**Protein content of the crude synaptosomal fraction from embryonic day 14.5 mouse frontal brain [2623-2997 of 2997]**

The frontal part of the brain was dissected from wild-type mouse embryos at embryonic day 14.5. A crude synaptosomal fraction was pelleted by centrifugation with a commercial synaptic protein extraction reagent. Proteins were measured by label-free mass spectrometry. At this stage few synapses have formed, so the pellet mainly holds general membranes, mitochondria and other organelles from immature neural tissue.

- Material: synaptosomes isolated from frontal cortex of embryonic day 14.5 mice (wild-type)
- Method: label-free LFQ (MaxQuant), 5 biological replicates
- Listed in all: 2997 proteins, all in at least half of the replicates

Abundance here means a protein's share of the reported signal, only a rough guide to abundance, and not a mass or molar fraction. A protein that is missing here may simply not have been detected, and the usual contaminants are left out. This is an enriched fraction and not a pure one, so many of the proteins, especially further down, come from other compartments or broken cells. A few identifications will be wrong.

- Prpf4, U4/U6 small nuclear ribonucleoprotein Prp4; 26 ppm
- Trim3, Tripartite motif-containing protein 3; 26 ppm
- Ppfia2, Liprin-alpha-2; 26 ppm
- Fbln1, Fibulin-1; 26 ppm, seen in 4 of 5
- Gmppb, Mannose-1-phosphate guanylyltransferase catalytic subunit beta; 26 ppm, seen in 4 of 5
- Vps13c, Intermembrane lipid transfer protein VPS13C; 26 ppm, seen in 3 of 5
- Slc22a23, Solute carrier family 22 member 23; 26 ppm, seen in 3 of 5
- Thnsl1, Threonine synthase-like 1; 26 ppm
- Crb2, Protein crumbs homolog 2; 26 ppm, seen in 4 of 5
- Rab3b, Ras-related protein Rab-3B; 26 ppm
- Pbx1, Pre-B-cell leukemia transcription factor 1; 26 ppm, seen in 3 of 5
- Tyms, Thymidylate synthase; 26 ppm, seen in 4 of 5
- Slc8a1, Sodium/calcium exchanger 1; 26 ppm
- Ndrg4, Protein NDRG4; 26 ppm
- Flnc, Filamin-C; 26 ppm, seen in 4 of 5
- Herc2, E3 ubiquitin-protein ligase HERC2; 26 ppm
- Chd4, Chromodomain-helicase-DNA-binding protein 4; 26 ppm, seen in 4 of 5
- Mfge8, Lactadherin; 26 ppm, seen in 3 of 5
- Srgap1, SLIT-ROBO Rho GTPase-activating protein 1; 26 ppm, seen in 4 of 5
- Gab1, GRB2-associated-binding protein 1; 26 ppm, seen in 4 of 5
- Ngly1, Peptide-N(4)-(N-acetyl-beta-glucosaminyl)asparagine amidase; 26 ppm, seen in 3 of 5
- Clpb, Mitochondrial disaggregase; 26 ppm, seen in 3 of 5
- Nop58, Nucleolar protein 58; 26 ppm
- Flii, Protein flightless-1 homolog; 26 ppm
- Chid1, Chitinase domain-containing protein 1; 26 ppm, seen in 4 of 5
- Ehbp1, EH domain-binding protein 1; 25 ppm
- Gabra3, Gamma-aminobutyric acid receptor subunit alpha-3; 25 ppm
- Wdr13, WD repeat-containing protein 13; 25 ppm
- Ralgps2, Ras-specific guanine nucleotide-releasing factor RalGPS2; 25 ppm, seen in 4 of 5
- Alpl, Alkaline phosphatase, tissue-nonspecific isozyme; 25 ppm
- Akap8, A-kinase anchor protein 8; 25 ppm, seen in 3 of 5
- Ca2, Carbonic anhydrase 2; 25 ppm, seen in 4 of 5
- Dnajc6, Auxilin; 25 ppm
- Rab11fip2, Rab11 family-interacting protein 2; 25 ppm, seen in 4 of 5
- Fzd3, Frizzled-3; 25 ppm, seen in 4 of 5
- Vash1, Tubulinyl-Tyr carboxypeptidase 1; 25 ppm
- Prim1, DNA primase small subunit; 25 ppm
- Prim2, DNA primase large subunit; 25 ppm
- Zyg11b, Protein zyg-11 homolog B; 25 ppm, seen in 4 of 5
- Rcbtb1, RCC1 and BTB domain-containing protein 1; 25 ppm, seen in 4 of 5
- Macrod1, ADP-ribose glycohydrolase MACROD1; 25 ppm, seen in 4 of 5
- Xrn1, 5'-3' exoribonuclease 1; 25 ppm
- Mprip, Myosin phosphatase Rho-interacting protein; 25 ppm, seen in 4 of 5
- Osbpl11/Osbpl10, Oxysterol-binding protein-related protein 11; 25 ppm
- Ipo11, Importin-11; 25 ppm, seen in 3 of 5
- Qrich1, Transcriptional regulator QRICH1; 25 ppm, seen in 3 of 5
- Cul4b, Cullin-4B; 24 ppm, seen in 4 of 5
- Abhd17c, Alpha/beta hydrolase domain-containing protein 17C; 24 ppm
- Mvk, Mevalonate kinase; 24 ppm, seen in 3 of 5
- Dlg3, Disks large homolog 3; 24 ppm
- Pdxk, Pyridoxal kinase; 24 ppm
- Lrch3, DISP complex protein LRCH3; 24 ppm
- Cul4a, Cullin-4A; 24 ppm
- Pclo, Protein piccolo; 24 ppm
- Timmdc1, Complex I assembly factor TIMMDC1, mitochondrial; 24 ppm, seen in 3 of 5
- Ddx46, Probable ATP-dependent RNA helicase DDX46; 24 ppm, seen in 3 of 5
- Rpp30, Ribonuclease P protein subunit p30; 24 ppm
- Mt3, Metallothionein-3; 24 ppm, seen in 3 of 5
- Polr2a, DNA-directed RNA polymerase II subunit RPB1; 24 ppm
- Tars2, Threonine--tRNA ligase, mitochondrial; 24 ppm
- Pkp4, Plakophilin-4; 24 ppm, seen in 3 of 5
- Ncbp1, Nuclear cap-binding protein subunit 1; 24 ppm, seen in 3 of 5
- Nrxn1, Neurexin-1; 24 ppm
- Bet1, BET1 homolog; 24 ppm, seen in 3 of 5
- Daam1, Disheveled-associated activator of morphogenesis 1; 24 ppm
- Atl3, Atlastin-3; 24 ppm
- Tmx3, Protein disulfide-isomerase TMX3; 24 ppm, seen in 4 of 5
- Gripap1, GRIP1-associated protein 1; 24 ppm, seen in 4 of 5
- Xpnpep3, Xaa-Pro aminopeptidase 3; 24 ppm
- Slc8a2, Sodium/calcium exchanger 2; 23 ppm
- Dip2c, Dip2c protein; 23 ppm
- Tmcc2, Transmembrane and coiled-coil domains protein 2; 23 ppm
- Ddx18, ATP-dependent RNA helicase DDX18; 23 ppm, seen in 4 of 5
- Kif3b, Kinesin-like protein KIF3B; 23 ppm
- Pcdh10, OL-protocadherin isoform; 23 ppm
- Rph3a, Rabphilin-3A; 23 ppm
- Tbc1d13, TBC1 domain family member 13; 23 ppm, seen in 4 of 5
- Minpp1, Multiple inositol polyphosphate phosphatase 1; 23 ppm
- Adgrb1, Adhesion G protein-coupled receptor B1; 23 ppm
- Bcar1, Breast cancer anti-estrogen resistance protein 1; 23 ppm, seen in 4 of 5
- Gm2a, Ganglioside GM2 activator; 23 ppm
- Camkk2, Calcium/calmodulin-dependent protein kinase kinase 2; 23 ppm
- Atp8a1, Phospholipid-transporting ATPase IA; 23 ppm
- Rps6ka5, Ribosomal protein S6 kinase alpha-5; 23 ppm, seen in 4 of 5
- C1qc, Complement C1q subcomponent subunit C; 23 ppm, seen in 3 of 5
- Smarce1, SWI/SNF-related matrix-associated actin-dependent regulator of chromatin subfamily E member 1; 23 ppm, seen in 4 of 5
- Zdhhc5, Palmitoyltransferase ZDHHC5; 23 ppm
- Smpd2, Sphingomyelin phosphodiesterase 2; 23 ppm
- Gramd1a, Protein Aster-A; 23 ppm, seen in 3 of 5
- Tom1, Target of Myb1 membrane trafficking protein; 23 ppm, seen in 4 of 5
- Ado, 2-aminoethanethiol dioxygenase; 23 ppm, seen in 4 of 5
- Ddi2, Protein DDI1 homolog 2; 23 ppm, seen in 3 of 5
- Pdpr, Pyruvate dehydrogenase phosphatase regulatory subunit, mitochondrial; 22 ppm, seen in 3 of 5
- Gabrb3, Gamma-aminobutyric acid receptor subunit beta-3; 22 ppm, seen in 4 of 5
- Ogdh, 2-oxoglutarate dehydrogenase complex component E1; 22 ppm, seen in 4 of 5
- Plppr1, Phospholipid phosphatase-related protein type 1; 22 ppm, seen in 3 of 5
- Top2b, DNA topoisomerase 2-beta; 22 ppm
- Gtf2f1, General transcription factor IIF subunit 1; 22 ppm, seen in 3 of 5
- Slc2a1, Solute carrier family 2, facilitated glucose transporter member 1; 22 ppm, seen in 4 of 5
- Rcbtb2, RCC1 and BTB domain-containing protein 2; 22 ppm, seen in 3 of 5
- Ncam2, Neural cell adhesion molecule 2; 22 ppm
- Acss2, Acetyl-coenzyme A synthetase, cytoplasmic; 22 ppm, seen in 4 of 5
- Rapgef2, Rap guanine nucleotide exchange factor 2; 22 ppm
- Reps1, RalBP1-associated Eps domain-containing protein 1; 22 ppm, seen in 4 of 5
- Dnmt1, DNA (cytosine-5)-methyltransferase 1; 22 ppm, seen in 3 of 5
- Dpp7, Dipeptidyl peptidase 2; 22 ppm
- Pcdh7, Protocadherin 7; 22 ppm
- Thsd7a, Thrombospondin type-1 domain-containing protein 7A; 22 ppm
- Samd4b, Protein Smaug homolog 2; 22 ppm
- Sptbn4, Spectrin beta chain; 22 ppm
- Flad1, FAD synthase; 22 ppm
- Spats2l, SPATS2-like protein; 22 ppm, seen in 4 of 5
- Pofut2, GDP-fucose protein O-fucosyltransferase 2; 22 ppm
- Rab24, Ras-related protein Rab-24; 22 ppm, seen in 3 of 5
- Tmem65, Transmembrane protein 65; 22 ppm
- Acot9, Acyl-coenzyme A thioesterase 9, mitochondrial; 22 ppm
- Pard3, Partitioning defective 3 homolog; 21 ppm
- Cnnm3, Metal transporter CNNM3; 21 ppm, seen in 4 of 5
- Pip5k1c, Phosphatidylinositol 4-phosphate 5-kinase type-1 gamma; 21 ppm
- Nefl, Neurofilament light polypeptide; 21 ppm
- Plxnc1, Plexin-C1; 21 ppm, seen in 4 of 5
- Dimt1, Dimethyladenosine transferase; 21 ppm, seen in 3 of 5
- Tsc1, Hamartin; 21 ppm
- Ttc9b, Tetratricopeptide repeat protein 9B; 21 ppm, seen in 3 of 5
- Uqcc1, Ubiquinol-cytochrome c reductase complex assembly factor 1; 21 ppm, seen in 3 of 5
- Xkr4, XK-related protein 4; 21 ppm, seen in 4 of 5
- Acvr1, Activin receptor type-1; 21 ppm
- Gba2, Non-lysosomal glucosylceramidase; 21 ppm
- Top2a, DNA topoisomerase 2-alpha; 21 ppm, seen in 4 of 5
- Osbpl9, Oxysterol-binding protein-related protein 9; 21 ppm, seen in 3 of 5
- Rsu1, Ras suppressor protein 1; 21 ppm
- Rogdi, Protein rogdi homolog; 21 ppm
- Vps41, Vacuolar protein sorting-associated protein 41 homolog; 21 ppm
- Vps36, Vacuolar protein-sorting-associated protein 36; 21 ppm, seen in 3 of 5
- Rars2, Probable arginine--tRNA ligase, mitochondrial; 20 ppm, seen in 4 of 5
- Rbm33, RNA-binding protein 33; 20 ppm, seen in 3 of 5
- Cetn2, Centrin-2; 20 ppm, seen in 4 of 5
- Hax1, HCLS1-associated protein X-1; 20 ppm
- Tprg1l, Tumor protein p63-regulated gene 1-like protein; 20 ppm
- Rap2a, Ras-related protein Rap-2a; 20 ppm, seen in 3 of 5
- Slc27a1, Long-chain fatty acid transport protein 1; 20 ppm, seen in 3 of 5
- Chmp3, Charged multivesicular body protein 3; 20 ppm, seen in 4 of 5
- Actl6b, Actin-like protein 6B; 20 ppm, seen in 3 of 5
- Ap3m2, AP-3 complex subunit mu-2; 20 ppm, seen in 4 of 5
- Abcd2, ATP-binding cassette sub-family D member 2; 20 ppm, seen in 4 of 5
- Pithd1, PITH domain-containing protein 1; 20 ppm
- Abhd6, Monoacylglycerol lipase ABHD6; 20 ppm
- Glyr1, Cytokine-like nuclear factor N-PAC; 20 ppm, seen in 4 of 5
- Gcsh, Glycine cleavage system H protein, mitochondrial; 20 ppm, seen in 3 of 5
- Atrn, Attractin; 20 ppm
- Syn3, Synapsin-3; 20 ppm
- Lingo1, Leucine-rich repeat and immunoglobulin-like domain-containing nogo receptor-interacting protein 1; 19 ppm
- Smpd1, Sphingomyelin phosphodiesterase; 19 ppm, seen in 3 of 5
- Mtmr1, Phosphatidylinositol-3-phosphate phosphatase MTMR1; 19 ppm, seen in 3 of 5
- Apc2, Adenomatous polyposis coli protein 2; 19 ppm, seen in 4 of 5
- Pkn1, Serine/threonine-protein kinase N1; 19 ppm
- Creld1, Protein disulfide isomerase Creld1; 19 ppm, seen in 3 of 5
- Mipep, Mitochondrial intermediate peptidase; 19 ppm, seen in 4 of 5
- Rwdd4, RWD domain-containing protein 4; 19 ppm, seen in 4 of 5
- Svop, Synaptic vesicle 2-related protein; 19 ppm, seen in 3 of 5
- Lpgat1, Acyl-CoA:lysophosphatidylglycerol acyltransferase 1; 19 ppm
- Mthfd2l, Bifunctional methylenetetrahydrofolate dehydrogenase/cyclohydrolase 2, mitochondrial; 19 ppm, seen in 3 of 5
- Ppp6r1, Serine/threonine-protein phosphatase 6 regulatory subunit 1; 19 ppm, seen in 3 of 5
- Mki67, Proliferation marker protein Ki-67; 19 ppm, seen in 3 of 5
- Ankmy2, Ankyrin repeat and MYND domain-containing protein 2; 19 ppm, seen in 4 of 5
- Bag5, BAG family molecular chaperone regulator 5; 19 ppm, seen in 3 of 5
- Ccdc51, Mitochondrial potassium channel; 19 ppm, seen in 3 of 5
- Homer1, Homer protein homolog 1; 19 ppm
- Fam110b, Protein FAM110B; 19 ppm, seen in 3 of 5
- Pakap, PALM2-AKAP2 fusion protein; 19 ppm, seen in 3 of 5
- Coq5, 2-methoxy-6-polyprenyl-1,4-benzoquinol methylase, mitochondrial; 19 ppm
- Plod3, Multifunctional procollagen lysine hydroxylase and glycosyltransferase LH3; 19 ppm, seen in 3 of 5
- Smarcd3, SWI/SNF-related matrix-associated actin-dependent regulator of chromatin subfamily D member 3; 19 ppm, seen in 4 of 5
- Smarca5, SWI/SNF-related matrix-associated actin-dependent regulator of chromatin subfamily A member 5; 19 ppm, seen in 4 of 5
- Ptpro, Receptor-type tyrosine-protein phosphatase O; 18 ppm
- Cenpv, Centromere protein V; 18 ppm, seen in 3 of 5
- Cmas, N-acylneuraminate cytidylyltransferase; 18 ppm, seen in 4 of 5
- Numa1, Nuclear mitotic apparatus protein 1; 18 ppm
- Iap, IgE-binding protein; 18 ppm, seen in 3 of 5
- AW551984, von Willebrand factor A domain-containing protein 5A; 18 ppm, seen in 3 of 5
- Fam117b, Protein FAM117B; 18 ppm
- Mon2, Protein MON2 homolog; 18 ppm, seen in 4 of 5
- Saal1, Protein SAAL1; 18 ppm, seen in 4 of 5
- Fmn2, Formin-2; 18 ppm, seen in 4 of 5
- Atg5, Autophagy protein 5; 18 ppm, seen in 3 of 5
- Nrf1, Nrf1 protein; 18 ppm, seen in 4 of 5
- Tln2, Talin-2; 18 ppm
- Mpp2, MAGUK p55 subfamily member 2; 18 ppm
- Csnk1g1, Casein kinase I isoform gamma-1; 18 ppm
- Abhd11, sn-1-specific diacylglycerol lipase ABHD11; 18 ppm, seen in 3 of 5
- Snx4, Sorting nexin-4; 18 ppm
- Kif3a, Kinesin-like protein KIF3A; 18 ppm, seen in 3 of 5
- Rad21, Double-strand-break repair protein rad21 homolog; 18 ppm, seen in 3 of 5
- Magi2, Membrane-associated guanylate kinase, WW and PDZ domain-containing protein 2; 18 ppm, seen in 3 of 5
- Tes, Testin; 18 ppm, seen in 4 of 5
- Ppp1r9a, Neurabin-1; 18 ppm
- Sltm, SAFB-like transcription modulator; 18 ppm, seen in 3 of 5
- Smarcc2, SWI/SNF complex subunit SMARCC2; 18 ppm
- Sptlc2, Serine palmitoyltransferase 2; 18 ppm, seen in 3 of 5
- Gsta4, Glutathione S-transferase A4; 18 ppm, seen in 4 of 5
- Mboat7, Membrane-bound acylglycerophosphatidylinositol O-acyltransferase MBOAT7; 18 ppm, seen in 3 of 5
- Ids, Iduronate 2-sulfatase; 17 ppm, seen in 3 of 5
- Psd2, PH and SEC7 domain-containing protein 2; 17 ppm
- Grm5, Metabotropic glutamate receptor 5; 17 ppm, seen in 4 of 5
- Rabggta, Geranylgeranyl transferase type-2 subunit alpha; 17 ppm
- Rmdn1, Regulator of microtubule dynamics protein 1; 17 ppm, seen in 3 of 5
- Abhd16a, Phosphatidylserine lipase ABHD16A; 17 ppm, seen in 4 of 5
- Hmbs, Porphobilinogen deaminase; 17 ppm
- Zfr, Zinc finger RNA-binding protein; 17 ppm
- Cep170b, Centrosomal protein of 170 kDa protein B; 17 ppm, seen in 3 of 5
- Scpep1, Retinoid-inducible serine carboxypeptidase; 17 ppm, seen in 3 of 5
- Rfc5, Replication factor C subunit 5; 17 ppm, seen in 3 of 5
- Golga4, Golgin subfamily A member 4; 17 ppm
- Bcl7a, B-cell CLL/lymphoma 7 protein family member A; 16 ppm
- Smarcal1, SWI/SNF-related matrix-associated actin-dependent regulator of chromatin subfamily A-like protein 1; 16 ppm, seen in 3 of 5
- Smchd1, Structural maintenance of chromosomes flexible hinge domain-containing protein 1; 16 ppm
- Sos1, Son of sevenless homolog 1; 16 ppm, seen in 4 of 5
- Tubgcp5, Gamma-tubulin complex component 5; 16 ppm
- Mtnd1, NADH-ubiquinone oxidoreductase chain 1; 16 ppm, seen in 3 of 5
- Vps25, Vacuolar protein-sorting-associated protein 25; 16 ppm, seen in 4 of 5
- Arl1, ADP-ribosylation factor-like protein 1; 16 ppm, seen in 3 of 5
- Cbx5, Chromobox protein homolog 5; 16 ppm, seen in 3 of 5
- Mpp3, MAGUK p55 subfamily member 3; 16 ppm
- Pde1b, Dual specificity calcium/calmodulin-dependent 3',5'-cyclic nucleotide phosphodiesterase 1B; 16 ppm
- Slc2a3, Solute carrier family 2, facilitated glucose transporter member 3; 16 ppm, seen in 3 of 5
- Dgki, Diacylglycerol kinase iota; 16 ppm, seen in 4 of 5
- Rock2, Rho-associated protein kinase 2; 16 ppm
- Tp53bp1, TP53-binding protein 1; 16 ppm
- Arhgap33, Rho GTPase-activating protein 33; 16 ppm, seen in 4 of 5
- Ndufaf3, NADH dehydrogenase [ubiquinone] 1 alpha subcomplex assembly factor 3; 16 ppm, seen in 3 of 5
- Psd3, PH and SEC7 domain-containing protein 3; 16 ppm, seen in 4 of 5
- Numbl, Numb-like protein; 16 ppm
- Ahi1, Jouberin; 16 ppm
- Pde10a, cAMP and cAMP-inhibited cGMP 3',5'-cyclic phosphodiesterase 10A; 15 ppm
- Sdr39u1, Epimerase family protein SDR39U1; 15 ppm, seen in 4 of 5
- Thumpd3, tRNA (guanine(6)-N(2))-methyltransferase THUMP3; 15 ppm
- Wdr20, WD repeat-containing protein 20; 15 ppm, seen in 4 of 5
- Cnksr2, Connector enhancer of kinase suppressor of ras 2; 15 ppm, seen in 4 of 5
- Fam177a1, Protein FAM177A1; 15 ppm, seen in 3 of 5
- Usp15, Ubiquitin carboxyl-terminal hydrolase 15; 15 ppm
- Slc16a3, Monocarboxylate transporter 4; 15 ppm, seen in 4 of 5
- Gga1, ADP-ribosylation factor-binding protein GGA1; 15 ppm, seen in 3 of 5
- C2cd2l, Phospholipid transfer protein C2CD2L; 15 ppm, seen in 4 of 5
- Grk2, Beta-adrenergic receptor kinase 1; 15 ppm
- Rps6ka3, Ribosomal protein S6 kinase alpha-3; 15 ppm, seen in 3 of 5
- Sgip1, SH3-containing GRB2-like protein 3-interacting protein 1; 15 ppm
- Trrap, Transformation/transcription domain-associated protein; 15 ppm, seen in 4 of 5
- Cers1, Ceramide synthase 1; 15 ppm, seen in 3 of 5
- Rgs20, Regulator of G-protein signaling 20; 15 ppm, seen in 3 of 5
- Elfn2, Protein phosphatase 1 regulatory subunit 29; 15 ppm, seen in 3 of 5
- Med1, Mediator of RNA polymerase II transcription subunit 1; 15 ppm, seen in 3 of 5
- Sh3bgrl2, SH3 domain-binding glutamic acid-rich-like protein 2; 15 ppm, seen in 3 of 5
- Arhgef11, Rho guanine nucleotide exchange factor 11; 15 ppm, seen in 4 of 5
- Fnta, Protein farnesyltransferase/geranylgeranyltransferase type-1 subunit alpha; 14 ppm, seen in 3 of 5
- Arid1a, AT-rich interactive domain-containing protein 1A; 14 ppm, seen in 4 of 5
- Lnpep, Leucyl-cystinyl aminopeptidase; 14 ppm, seen in 3 of 5
- Anxa3, Annexin A3; 14 ppm, seen in 4 of 5
- Arhgap12, Rho GTPase-activating protein 12; 14 ppm, seen in 3 of 5
- Nxf1, Nuclear RNA export factor 1; 14 ppm
- Epn1, Epsin-1; 14 ppm
- Phf24, PHD finger protein 24; 14 ppm
- Trappc10, Trafficking protein particle complex subunit 10; 14 ppm, seen in 3 of 5
- Glmn, Glomulin; 14 ppm
- Gucy1b1, Guanylate cyclase soluble subunit beta-1; 14 ppm, seen in 4 of 5
- Alg11, GDP-Man:Man(3)GlcNAc(2)-PP-Dol alpha-1,2-mannosyltransferase; 14 ppm, seen in 3 of 5
- Arfip2, Arfaptin-2; 14 ppm
- Inpp1, Inositol polyphosphate 1-phosphatase; 14 ppm, seen in 3 of 5
- Vars2, Valine--tRNA ligase, mitochondrial; 14 ppm, seen in 3 of 5
- Selenoo, Protein adenylyltransferase SelO, mitochondrial; 14 ppm, seen in 3 of 5
- Mtmr7, Phosphatidylinositol-3-phosphate phosphatase MTMR7; 14 ppm, seen in 3 of 5
- Ppm1f, Protein phosphatase 1F; 14 ppm
- Nup214, Nuclear pore complex protein Nup214; 14 ppm, seen in 3 of 5
- Pdp2, [Pyruvate dehydrogenase [acetyl-transferring]]-phosphatase 2, mitochondrial; 14 ppm, seen in 3 of 5
- Sco1, Protein SCO1 homolog, mitochondrial; 14 ppm, seen in 3 of 5
- Agl, Glycogen debranching enzyme; 14 ppm, seen in 4 of 5
- Plcxd3, PI-PLC X domain-containing protein 3; 14 ppm, seen in 3 of 5
- Tecpr1, Tectonin beta-propeller repeat-containing protein 1; 14 ppm, seen in 3 of 5
- Rab11fip5, Rab11 family-interacting protein 5; 14 ppm, seen in 3 of 5
- Cdh6, Cadherin-6; 14 ppm, seen in 3 of 5
- Cap2, Adenylyl cyclase-associated protein 2; 13 ppm
- Rab3gap1, Rab3 GTPase-activating protein catalytic subunit; 13 ppm
- Dhrs13, Dehydrogenase/reductase SDR family member 13; 13 ppm, seen in 3 of 5
- Akt1s1, Proline-rich AKT1 substrate 1; 13 ppm, seen in 3 of 5
- Cspg4, Chondroitin sulfate proteoglycan 4; 13 ppm
- Thy1, Thy-1 membrane glycoprotein; 13 ppm, seen in 4 of 5
- Comt, Catechol O-methyltransferase; 13 ppm, seen in 3 of 5
- Col1a1, Collagen alpha-1(I) chain; 13 ppm, seen in 4 of 5
- Kbtbd11, Kelch repeat and BTB domain-containing protein 11; 13 ppm
- Map2k1, Dual specificity mitogen-activated protein kinase kinase 1; 13 ppm, seen in 4 of 5
- Tuba4a, Tubulin alpha-4A chain; 13 ppm
- Psd, PH and SEC7 domain-containing protein 1; 13 ppm
- Prodh, Proline dehydrogenase 1, mitochondrial; 12 ppm, seen in 3 of 5
- Acap3, Arf-GAP with coiled-coil, ANK repeat and PH domain-containing protein; 12 ppm
- Sh3glb2, Endophilin-B2; 12 ppm
- Ablim1, Actin-binding LIM protein 1; 12 ppm, seen in 4 of 5
- Apba1, Amyloid-beta A4 precursor protein-binding family A member 1; 12 ppm
- Pi4ka, Phosphatidylinositol 4-kinase alpha; 12 ppm
- Dock3, Dedicator of cytokinesis protein 3; 12 ppm, seen in 3 of 5
- Clu, Clusterin; 12 ppm
- Fbxo41, F-box only protein 41; 12 ppm, seen in 3 of 5
- Tbc1d15, TBC1 domain family member 15; 12 ppm, seen in 3 of 5
- Timm9, Mitochondrial import inner membrane translocase subunit Tim9; 12 ppm, seen in 3 of 5
- Stxbp5, Syntaxin-binding protein 5; 11 ppm, seen in 4 of 5
- Pitpnm2, Membrane-associated phosphatidylinositol transfer protein 2; 11 ppm, seen in 4 of 5
- Pdcl, Phosducin-like protein; 11 ppm, seen in 3 of 5
- Pgm2l1, Glucose 1,6-bisphosphate synthase; 11 ppm
- Crat, Carnitine O-acetyltransferase; 11 ppm, seen in 3 of 5
- Pacsin1, Protein kinase C and casein kinase substrate in neurons protein 1; 11 ppm
- Gas7, Growth arrest-specific protein 7; 11 ppm, seen in 3 of 5
- Neto2, Neuropilin and tolloid-like protein 2; 10 ppm, seen in 3 of 5
- Sdk2, Protein sidekick-2; 10 ppm, seen in 4 of 5
- Gucy1a1, Guanylate cyclase soluble subunit alpha-1; 10 ppm, seen in 3 of 5
- Iqsec1, IQ motif and SEC7 domain-containing protein 1; 10 ppm
- Rnf5, E3 ubiquitin-protein ligase RNF5; 10 ppm, seen in 3 of 5
- Tppp3, Tubulin polymerization-promoting protein family member 3; 10 ppm
- Arfgef1, Brefeldin A-inhibited guanine nucleotide-exchange protein 1; 10 ppm
- Hagh, Hydroxyacylglutathione hydrolase, mitochondrial; 10 ppm, seen in 4 of 5
- Aplp2, Amyloid beta precursor like protein 2; 10 ppm, seen in 3 of 5
- Kcnab2, Voltage-gated potassium channel subunit beta-2; 10 ppm, seen in 4 of 5
- Dmxl2, DmX-like protein 2; 10 ppm
- Dmtn, Dematin; 10 ppm, seen in 3 of 5
- Tpmt, Thiopurine S-methyltransferase; 10 ppm, seen in 4 of 5
- Slc12a5, Solute carrier family 12 member 5; 9.8 ppm
- Stim1, Stromal interaction molecule 1; 9.8 ppm, seen in 3 of 5
- Oxr1, Oxidation resistance protein 1; 9.7 ppm, seen in 3 of 5
- Ccser1, Serine-rich coiled-coil domain-containing protein 1; 9.7 ppm
- Ncor2, Nuclear receptor corepressor 2; 9.7 ppm, seen in 3 of 5
- Btbd17, BTB/POZ domain-containing protein 17; 9.6 ppm, seen in 4 of 5
- Ints3, Integrator complex subunit 3; 9.6 ppm
- Ppp4r3b, Serine/threonine-protein phosphatase 4 regulatory subunit 3B; 9.6 ppm, seen in 3 of 5
- Arhgap39, Rho GTPase-activating protein 39; 9.5 ppm, seen in 3 of 5
- Tlk2, Serine/threonine-protein kinase tousled-like 2; 9.4 ppm, seen in 3 of 5
- Rftn2, Raftlin-2; 9.4 ppm, seen in 3 of 5
- Acsbg1, Long-chain-fatty-acid--CoA ligase ACSBG1; 9.4 ppm
- Abcg2, Broad substrate specificity ATP-binding cassette transporter ABCG2; 9.4 ppm, seen in 4 of 5
- Acsl1, Long-chain-fatty-acid--CoA ligase 1; 9.4 ppm, seen in 3 of 5
- Vps52, Vacuolar protein sorting-associated protein 52 homolog; 9.4 ppm, seen in 3 of 5
- Zfyve27, Protrudin; 9.3 ppm, seen in 3 of 5
- Ttc7b, Tetratricopeptide repeat protein 7B; 9.2 ppm, seen in 4 of 5
- Ampd2, AMP deaminase 2; 9.2 ppm, seen in 3 of 5
- Agap2, Arf-GAP with GTPase, ANK repeat and PH domain-containing protein 2; 9 ppm
- Sv2a, Synaptic vesicle glycoprotein 2A; 8.9 ppm
- Vsnl1, Visinin-like protein 1; 8.8 ppm, seen in 4 of 5
- Spock2, Testican-2; 8.8 ppm, seen in 3 of 5
- Prkcb, Protein kinase C beta type; 8.6 ppm
- Wipf3, WAS/WASL-interacting protein family member 3; 8.3 ppm, seen in 3 of 5
- Pls3, Plastin-3; 8.2 ppm, seen in 3 of 5
- Lgmn, Legumain; 7.9 ppm, seen in 3 of 5
- Dusp3, Dual specificity protein phosphatase 3; 7.8 ppm
- Dmwd, Dystrophia myotonica WD repeat-containing protein; 7.8 ppm, seen in 3 of 5
- Caskin1, Caskin-1; 7.5 ppm
- Grin2b, Glutamate receptor ionotropic, NMDA 2B; 7.4 ppm, seen in 3 of 5
- Fv1, Friend virus susceptibility protein 1; 7 ppm, seen in 3 of 5
- Pitpnm1, Membrane-associated phosphatidylinositol transfer protein 1; 6.5 ppm, seen in 3 of 5
- Arhgap23, Rho GTPase-activating protein 23; 6 ppm, seen in 3 of 5
- Ttyh1, Protein tweety homolog 1; 6 ppm, seen in 4 of 5
- Fbxl16, F-box/LRR-repeat protein 16; 5.9 ppm, seen in 3 of 5
- Camk1d, Calcium/calmodulin-dependent protein kinase type 1D; 5.7 ppm, seen in 3 of 5
- Lrrc7, Leucine-rich repeat-containing protein 7; 5.6 ppm, seen in 4 of 5
- Itpr1, Inositol 1,4,5-trisphosphate-gated calcium channel ITPR1; 5.6 ppm
- Brinp2, BMP/retinoic acid-inducible neural-specific protein 2; 5.3 ppm, seen in 3 of 5
- Brinp1, BMP/retinoic acid-inducible neural-specific protein 1; 5.2 ppm, seen in 3 of 5
- Triobp, TRIO and F-actin-binding protein; 4.9 ppm, seen in 3 of 5
- Iqsec2, IQ motif and SEC7 domain-containing protein 2; 4.5 ppm, seen in 4 of 5
- Bsn, Protein bassoon; 3.5 ppm
- Eno2, Gamma-enolase; 3.4 ppm, seen in 4 of 5
- Baiap2, BAR/IMD domain-containing adapter protein 2; 3.1 ppm
- Gk, Glycerol kinase; 3.1 ppm, seen in 3 of 5
- Rapgef4, Rap guanine nucleotide exchange factor 4; 3 ppm, seen in 3 of 5
- Shank1, SH3 and multiple ankyrin repeat domains protein 1; 3 ppm, seen in 4 of 5
- Plec, Plectin; 3 ppm
- Asap1, Arf-GAP with SH3 domain, ANK repeat and PH domain-containing protein 1; 2.5 ppm, seen in 3 of 5
- Cnp, 2',3'-cyclic-nucleotide 3'-phosphodiesterase; 2.3 ppm
- Pfkp, ATP-dependent 6-phosphofructokinase, platelet type; 1.1 ppm, seen in 3 of 5
- Tnr, Tenascin-R; 0.94 ppm, seen in 3 of 5